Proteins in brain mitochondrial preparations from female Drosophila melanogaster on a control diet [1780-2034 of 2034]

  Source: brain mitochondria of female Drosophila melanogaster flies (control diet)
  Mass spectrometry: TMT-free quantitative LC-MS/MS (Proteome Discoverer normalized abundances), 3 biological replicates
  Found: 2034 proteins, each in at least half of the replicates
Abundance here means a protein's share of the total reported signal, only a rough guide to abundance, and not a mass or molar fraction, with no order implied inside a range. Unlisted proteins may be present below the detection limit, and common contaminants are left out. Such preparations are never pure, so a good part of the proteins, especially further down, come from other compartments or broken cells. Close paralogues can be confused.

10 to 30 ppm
  Abl, Non-specific protein-tyrosine kinase [M9PFS1]
  alpha-Man-Ia, alpha-1,2-Mannosidase [Q8IRL4]
  anon-WO0118547.80, FI21342p1 [Q9VJZ1]
  APP-BP1, Nedd8-activating enzyme E1 regulatory subunit [Q9VTE9]
  Arf4, ADP ribosylation factor 4 [P40945]
  Arf6, ADP-ribosylation factor 6 [P40946]
  ArfGAP1, ADP-ribosylation factor GTPase activating protein 1, isoform A [Q9VTX5]
  Arl6IP1, ADP-ribosylation factor-like protein 6-interacting protein 1 [Q9VES1]
  Arl8, ADP-ribosylation factor-like protein 8 [Q9VHV5]
  axo, Axotactin [M9PE65]
  Bap60, Brahma-associated protein of 60 kDa [Q9VYG2]
  bma, Black match, isoform F
  bocks, LEM domain-containing protein Bocksbeutel [Q709R6]
  CAH2, Carbonic anhydrase 2, isoform A [Q9VTU8]
  car, Carnation, isoform C [M9PF72]
  CASK, isoform H [A0A0B4KH39]
  Ccs, Superoxide dismutase [E1JH26]
  CDase, Neutral ceramidase [Q9VA70]
  cert, Ceramide transfer protein [Q9Y128]
  CG11334, Methylthioribose-1-phosphate isomerase [Q9V9X4]
  CG13638, E3 ubiquitin-protein transferase MAEA [Q8MSB1]
  CG14318, Uncharacterized protein, isoform G
  CG1598, ATPase ASNA1 homolog [Q7JWD3]
  CG33090, Non-lysosomal glucosylceramidase [Q7KT91]
  CG5171-RC, Trehalose 6-phosphate phosphatase [C9QPE7]
  CG6263, Phospholipid-transporting ATPase [Q9VK06]
  CG8154, Uncharacterized protein, isoform M [M9PF57]
  CG8775, glutamyl aminopeptidase [Q8INH6]
  CG9112, Reticulocalbin-3 [Q7K1W8]
  chrb, Protein charybde [Q9VTI8]
  Ciao1, Probable cytosolic iron-sulfur protein assembly protein Ciao1 [Q7K1Y4]
  cm, Carmine, isoform A [O76928]
  Coq6, Ubiquinone biosynthesis monooxygenase COQ6, mitochondrial [Q9VMQ5]
  coro, Coronin [A0A0B4KEJ7]
  Cpr66D, Cuticular protein 66D [Q9VSN3]
  crb, Crumbs, isoform C [A0A0B4K7R8]
  CT10168, GH05102p
  CT22143, IP11255p
  CtsB1, Cathepsin B1, isoform A [Q9VY87]
  Cyp12a5, Probable cytochrome P450 12a5, mitochondrial [Q9VE01]
  DAAM, Dishevelled associated activator of morphogenesis, isoform D [M9MSM5]
  DCTN3-p24, CG9893 protein [Q9W1V8]
  DCTN5-p25, Dynactin 5, p25 subunit [Q9VJQ6]
  Dhit, Double hit, isoform B [Q8T017]
  didum, Dilute class unconventional myosin, isoform C [A1Z6Z8]
  DIP2, Disco-interacting protein 2 [Q9W0S9]
  Dmel\CG10011, ANK_REP_REGION domain-containing protein [Q9VAU5]
  Dmel\CG10467, Aldose 1-epimerase [Q9VRU1]
  Dmel\CG10555, Uncharacterized protein, isoform A [Q9W3G1]
  Dmel\CG11319, Venom dipeptidyl peptidase 4 [X2J9P4]
  Dmel\CG11975, LD32381p [Q9VHJ2]
  Dmel\CG12171, RE01652p [Q9VNF3]
  Dmel\CG12560, IP09231p [Q9VLU3]
  Dmel\CG17364, Uncharacterized protein, isoform C [Q86BI1]
  Dmel\CG1824, Mitochondrial potassium channel ATP-binding subunit [Q9VYL5]
  Dmel\CG31195, MIP05539p [Q8IN49]
  Dmel\CG34150, Complex III assembly factor LYRM7 [Q0KI15]
  Dmel\CG3548, Regulatory protein zeste [Q9W140]
  Dmel\CG3566, Cytochrome b5 [Q8IRR0]
  Dmel\CG4021, KH domain-containing protein [Q9W2D0]
  Dmel\CG42788, Uncharacterized protein, isoform B [Q9VFD3]
  Dmel\CG6178, Luciferin 4-monooxygenase [Q9VCC6]
  Dmel\CG6638, Butyryl-CoA dehydrogenase [Q9VSL9]
  Dmel\CG7632, SD17025p [Q9VP50]
  Dmel\CG7966, Methanethiol oxidase [Q9VFZ4]
  Dmel\CG8360, Cytidine deaminase [Q9VLR3]
  Dmel\CG9135, CG9135 protein [Q9VMI5]
  dMEMO, Protein MEMO1 [Q9VG04]
  Dm_2L:23546, Uncharacterized protein, isoform E [M9PEM2]
  Dpck, Dephospho-CoA kinase [Q9VI57]
  Dph5, Diphthine methyl ester synthase [Q8IN02]
  dpr8, Defective proboscis extension response 8, isoform A [Q9VY33]
  ebi, F-box-like/WD repeat-containing protein ebi [Q95RJ9]
  eIF2A, Eukaryotic translation initiation factor 2A [Q9VNX8]
  eIF5B, Eukaryotic translation initiation factor 5B [Q9VZP5]
  eIF6, Eukaryotic translation initiation factor 6 [P56538]
  elm, Ethanol sensitive with low memory, isoform A [Q9VNF9]
  Fgop2, FGFR1 oncogene partner 2 homolog [Q9VM65]
  Fit1, Unc-112-related protein [Q9VZI3]
  Flo1, Flotillin-1 [O61491]
  FoxK, Forkhead box K, isoform N [M9PF47]
  fray, Frayed, isoform J [A0A126GUV7]
  Galphai, G protein alpha i subunit [P20353]
  gammaTub23C, Tubulin gamma-1 chain [P23257]
  gek, Serine/threonine-protein kinase Genghis Khan [Q9W1B0]
  gh06087, Uncharacterized protein, isoform A
  Gs1l, Probable pseudouridine-5'-phosphatase [Q94529]
  GstE7, Glutathione S transferase E7 [A1ZB72]
  Gyf, GIGYF family protein Gyf [Q7KQM6]
  Hexo1, Beta-N-acetylhexosaminidase [Q0E8H9]
  Hibadh, 3-hydroxyisobutyrate dehydrogenase, mitochondrial [Q9V8M5]
  Hk, Hyperkinetic, isoform M [M9PHI0]
  HSP20, NudC domain-containing protein 1 [Q9VYT5]
  Hsp68, Heat shock protein 68 [O97125]
  htt, Huntingtin, isoform A [Q9V3N4]
  I-2, Inhibitor-2, isoform B [A8JNP7]
  Imp, IGF-II mRNA-binding protein, isoform D [Q8IR99]
  Irk3, Inwardly rectifying potassium channel 3, isoform C [X2JAW9]
  Iru, E3 ubiquitin-protein ligase Iruka [Q9VHI7]
  Itpr, Inositol 1,4,5-trisphosphate receptor [P29993]
  jdp, J domain-containing protein [Q9TVP3]
  Kdm5, Lysine-specific demethylase 5 [Q9VMJ7]
  LKRSDH, Lysine ketoglutarate reductase [Q9VLX0]
  loqs, Protein Loquacious [Q9VJY9]
  mask, Multiple ankyrin repeats single KH domain, isoform C [A0A0B4K725]
  mbc, Myoblast city, isoform B [A0A0B4K7Q6]
  mbo, Nuclear pore complex protein Nup88 [Q9GYU8]
  Mccc1, GM14617p [Q9V9T5]
  Mccc2, Probable methylcrotonoyl-CoA carboxylase beta chain, mitochondrial [Q9V9A7]
  mEFTu2, Elongation factor Tu, mitochondrial [Q7K3V6]
  MEP-1, isoform A [Q0E8J0]
  Mical, F-actin monooxygenase [A0A0B4K6D5]
  Mipp1, Multiple inositol polyphosphate phosphatase 1 [Q9VV72]
  Mlc1, Myosin light chain alkali [P06742]
  mnb, Dual-specificity kinase [Q9VX06]
  Mnn1, Menin [Q9VM47]
  moody, Moody, isoform C [M9MS14]
  MRP, Multidrug-Resistance like protein 1, isoform I [Q7KTC0]
  mRpL3, Mitochondrial ribosomal protein L3 [Q9VXQ0]
  mRpL30, 39S ribosomal protein L30, mitochondrial [Q9W4I3]
  mRpL33, Large ribosomal subunit protein bL33m [Q9W4L1]
  mRpL4, Large ribosomal subunit protein uL4m [Q9V3D0]
  mRpS10, Small ribosomal subunit protein uS10m [Q9VFB2]
  mRpS11, Mitochondrial ribosomal protein S11 [Q9VEN6]
  mRpS21, Mitochondrial ribosomal protein S21, isoform A [Q8I0J3]
  mRpS22, GH07821p [Q9VAY9]
  mRpS35, LD06441p [Q9VZX6]
  Msp300, Muscle-specific protein 300 kDa [M9MRD1]
  MTA1-like, Metastasis associated 1-like, isoform D [A0A0B4KG70]
  mxt, Eukaryotic translation initiation factor 4E-binding protein Mextli [Q9VR35]
  Nab2, Zinc finger CCCH domain-containing protein 14 [Q9V3H9]
  Nepl15, FI07649p [Q9VCU1]
  Nepl5, Neprilysin-like 5 [Q9VME3]
  Nf1, Neurofibromin 1, isoform B [Q9VBJ2]
  ninaB, Carotenoid isomerooxygenase [Q9VFS2]
  nkt, GEO08318p1 [Q8SX06]
  nop5, Nucleolar protein 58 [Q9VM69]
  Not1, isoform H [A0A0B4LEZ3]
  Nplp1, Neuropeptide-like 1, isoform C [B7YZQ9]
  Nubpl, Iron-sulfur cluster transfer protein Nubpl [Q9V9M8]
  NUCB1, Nucleobindin 1 [Q9VVK7]
  Nup98-96, Nuclear pore complex protein Nup98-Nup96 [Q9VCH5]
  Obsc, Protein Obscurin [A8DYP0]
  ogre, Innexin inx1 [P27716]
  Otud6, ubiquitinyl hydrolase 1 [Q9VUN9]
  p120ctn, Adherens junction protein p120
  Papss, 3'-phosphoadenosine-5'-phosphosulfate synthase [Q8IQV1]
  Patronin, isoform I [A0A0B4KEY4]
  Pcyt1, choline-phosphate cytidylyltransferase [Q7K4C7]
  Pdpr, FI22513p1 [Q9W4K8]
  Pepck2, Phosphoenolpyruvate carboxykinase (GTP) [Q7JXB5]
  Pgls, Probable 6-phosphogluconolactonase [Q9VZ64]
  Pisd, Phosphatidylserine decarboxylase proenzyme, mitochondrial [Q9VCE0]
  Pli, Protein pellino [O77237]
  Polr2I, DNA-directed RNA polymerase II subunit RPB9 [P36958]
  Prp3, Precursor RNA processing 3, isoform A [Q9VW52]
  Ptp69D, Tyrosine-protein phosphatase 69D [P16620]
  pum, Maternal protein pumilio [P25822]
  qkr54B, Quaking related 54B, isoform E [A0A0B4KFT9]
  Rab39, FI07418p [Q9W3Q0]
  Rab4, small monomeric GTPase [Q7KY04]
  RabX4, Ras-related protein Rab-1 [Q9VC31]
  Rat1, 5'-3' exoribonuclease 2 homolog [Q9VM71]
  rdo, Reduced ocelli, isoform B [X2J6K6]
  Reps, GH06923p [Q8MQS4]
  rg, Rugose, isoform Q [X2JAH8]
  Rga, Regulator of gene activity [Q94547]
  ric8a, Chaperone Ric-8 [Q9W358]
  Rox8, FI04408p [Q8IMX4]
  Sac1, Phosphatidylinositol-3-phosphatase SAC1 [Q9W0I6]
  Sams, S-adenosylmethionine synthase [P40320]
  Sec24CD, Secretory 24CD, isoform C [M9PC99]
  Sec61alpha, DSec61alpha [Q8STG9]
  Septin1, Septin-1 [P42207]
  Sf3b1, Splicing factor 3b subunit 1, isoform A [Q9VPR5]
  smog, Smog, isoform C [Q59E18]
  SpdS, Spermidine synthase, isoform A [Q9VHA1]
  Src64B, Tyrosine-protein kinase [X2JCI2]
  sw, Cytoplasmic dynein 1 intermediate chain [Q24246]
  Syx17, Syntaxin 17, isoform B [M9PEM1]
  Tbh, Tyramine beta-hydroxylase [Q86B61]
  Ten-m, Tenascin major, isoform E [M9PGF7]
  TfIIB, Transcription initiation factor IIB [P29052]
  TpnC73F, Troponin C, isoform 3 [P47949]
  Trh, Tryptophan 5-monooxygenase [Q9W0K2]
  TrpRS-m, Tryptophanyl-tRNA synthetase [Q9VVL8]
  ttm50, Mitochondrial import inner membrane translocase subunit TIM50-C [Q9W4V8]
  Twdlbeta, Tweedlebeta [A1Z8Q0]
  twz, BTB/POZ domain-containing protein Tiwaz [D5SHR0]
  Uba5, Ubiquitin-like modifier-activating enzyme 5 [Q9VYY3]
  Unc-115b, Uncoordinated 115b, isoform F
  unc-13-4A, Unc-13-4A, isoform B [Q9VS41]
  vap, GH13542p [Q8IR23]
  Vps16A, Vacuolar protein sorting-associated protein 16 homolog [Q9VHG1]
  Vps28, Vacuolar protein sorting-associated protein 28 homolog [Q9V359]
  YME1L, ATP-dependent zinc metalloprotease YME1L [F3YDF1]

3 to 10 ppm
  Ae2, Anion exchange protein [Q9VT48]
  Ar4, LD24696p [Q7JVH6]
  BcDNA.LD23634, BcDNA.LD23634 [Q9V3Y5]
  c12.2, C12.2, isoform B [M9PHH0]
  Cbs, Cystathionine beta-synthase [Q9VRD9]
  CG5741, Uncharacterized protein, isoform G [M9PHU7]
  CG9332, Glyoxylate reductase/hydroxypyruvate reductase [Q8INU6]
  clu, Protein clueless [A1ZAB5]
  Cpr64Aa, Cuticular protein 64Aa [Q9VZG2]
  cta, Guanine nucleotide-binding protein subunit alpha homolog [P25157]
  Cul4, Cullin 4, isoform A [Q5BI50]
  DmDM19DC4Z, FI08533p [Q9V3Q1]
  Dmel\CG10333, RNA helicase [Q9VJ74]
  Dmel\CG34117, Protein FMC1 homolog [Q0KI97]
  Dmel\CG43795, G_PROTEIN_RECEP_F3_4 domain-containing protein [A8DY43]
  Dmel\CG5618, LP10922p [Q9VPH6]
  Dmel\CG5989, GH26459p [Q9VSM4]
  Dmel\CG6055, RE43931p [Q9VM07]
  Dmel\CG9062, WD repeat-containing protein 48 homolog [A0A0B4KET0]
  Dmel\CG9330, ATP-binding cassette sub-family F member 3 [Q9VW13]
  eas, Ethanolamine kinase [P54352]
  EMC7, DUF2012 domain-containing protein [A1ZA83]
  flfl, Serine/threonine-protein phosphatase 4 regulatory subunit 3 [Q9VFS5]
  fne, Found in neurons, isoform D [E1NZB4]
  fon, Fondue, isoform B [Q9VIX7]
  Irp-1A, Citrate hydro-lyase [Q9VCV4]
  Jheh1, Epoxide hydrolase [Q7JRC3]
  Lerp, Lysosomal enzyme receptor protein, isoform E [A0A0B4KH68]
  Mmp1, Matrix metalloproteinase 1, isoform C [Q9W122]
  msps, Mini spindles, isoform D [A0A0B4K700]
  Mulk, Acylglycerol kinase, mitochondrial [Q9VL10]
  nAChRalpha7, Nicotinic acetylcholine receptor alpha7, isoform E [E1JJR2]
  NimB2, HL01444p [Q7KTA1]
  NLaz, Neural lazarillo, isoform B [M9PBN2]
  nmd, GH08677p [Q9VL02]
  Nup154, Nuclear pore complex protein Nup154 [Q9V463]
  Patr-1, Protein associated with topo II related-1, isoform A [Q9VEN9]
  pyd, Polychaetoid, isoform O [A0A0B4K6Y7]
  qkr58E-3, QKR58E-3 [O44434]
  Rala, small monomeric GTPase [Q962I2]
  RanBP3, LD02979p [Q9VCI7]
  Sara, Zinc finger FYVE domain-containing protein [Q7K9H6]
  smid, Smallminded, isoform A [Q9VS62]
  SNF4Agamma, FI14001p1 [Q7JQX9]
  Sqor, Sulfide:quinone oxidoreductase, mitochondrial [Q9VZF6]
  Srp19, Signal recognition particle 19 kDa protein [P49963]
  Tango4, Pleiotropic regulator 1 [Q9VYQ9]
  TBC1D16, FI04439p [Q9VKV6]
  tmn, RE20510p [Q8I0D4]
  Ube4B, Ubiquitin conjugation factor E4 B [Q9VK44]
  wrd, Serine/threonine protein phosphatase 2A regulatory subunit [A0A0B4KHB9]
  wupA, Troponin I [P36188]

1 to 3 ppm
  Act79B, Actin, larval muscle [P02574]
  Akt, RAC serine/threonine-protein kinase [Q8INB9]
  alphaTub85E, Tubulin alpha-2 chain [P06604]
  ATP8A, Phospholipid-transporting ATPase [B7YZF8]
  Dmel\CG1309, GH07444p [Q9VZF1]
  JYalpha, Sodium/potassium-transporting ATPase subunit alpha [A8QI34]
  REG, LD45860p [Q9V3P3]